== DECR1 – 2,4-dienoyl-CoA reductase 1, Sus scrofa ==

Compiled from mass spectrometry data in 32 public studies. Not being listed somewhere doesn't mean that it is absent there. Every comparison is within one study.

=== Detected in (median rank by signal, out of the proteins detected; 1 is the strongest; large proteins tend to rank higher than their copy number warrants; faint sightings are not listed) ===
right ventricle: no. 120 of 5000 (1 study)
left ventricle: no. 120 of 5000 (1 study)
liver: no. 130 of 3700 (2 studies, 95 to 160)
left atrium: no. 160 of 5200 (1 study)
right atrium: no. 180 of 5200 (1 study)
fermented sausage (Sus scrofa with Lactococcus lactis): no. 150 of 1900 (1 study)
granulosa cells: no. 220 of 3700 (2 studies, 88 to 350)
kidney: no. 210 of 3300 (1 study)
glomerulus: no. 140 of 1400 (1 study)
heart left ventricle: no. 210 of 2400 (2 studies, 130 to 300)
anterior pituitary cells: no. 350 of 6400 (1 study)
heart: no. 230 of 2400 (1 study)
longissimus dorsi muscle: no. 350 of 5100 (1 study)
pituitary gland: no. 400 of 6400 (1 study)
lung: no. 360 of 4600 (1 study)
pancreas: no. 460 of 6500 (2 studies)
skeletal muscle: no. 270 of 1900 (2 studies, 170 to 370)
stomach fundus: no. 320 of 2400 (1 study)
duodenum: no. 400 of 3500 (1 study)
heart: no. 270 of 1400 (1 study)
stomach pylorus: no. 440 of 3000 (1 study)
lung: no. 610 of 4200 (2 studies, 390 to 830)
breast: no. 440 of 2200 (1 study)
vocal fold: no. 490 of 1600 (1 study)
lung lower lobe: no. 720 of 3200 (1 study)
lung upper lobe: no. 690 of 2900 (1 study)
airway leukocytes: no. 650 of 2400 (1 study)
endometrium: no. 980 of 5100 (1 study)
cerebral cortex: no. 1100 of 4600 (1 study)
pancreatic ductal organoids: no. 1700 of 8300 (1 study)
distal colon: no. 1100 of 3200 (1 study)
caudate nucleus: no. 1600 of 5100 (1 study)
ileum: no. 1400 of 3300 (1 study)
artery: no. 1200 of 2100 (1 study)
cecum: no. 1500 of 3500 (1 study)
peripheral blood mononuclear cells: no. 1400 of 2800 (1 study)
sperm: no. 1200 of 1800 (1 study)
proximal colon: no. 1900 of 3500 (1 study)
jejunum: no. 2100 of 3500 (1 study)

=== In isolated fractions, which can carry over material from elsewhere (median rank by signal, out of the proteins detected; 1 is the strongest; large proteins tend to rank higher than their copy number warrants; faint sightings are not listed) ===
liver, microsomes: no. 29 of 1600 (1 study)
liver, microsomes: no. 89 of 1800 (1 study)
liver, cytosol: no. 190 of 1300 (1 study)

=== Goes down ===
6 months vs 0 months old, large-body Lijiang pigs, in longissimus dorsi muscle of large-body Lijiang pigs: 1.8× (n=3)
6 months vs 0 months old, small-body Lijiang pigs, in longissimus dorsi muscle of small-body Lijiang pigs: 2.5× (n=3)
Duchenne muscular dystrophy model (DMD exon 52 deletion) vs wild type, in skeletal muscle (tibialis cranialis) of 3.5-month-old pigs: 2.3× (n=3)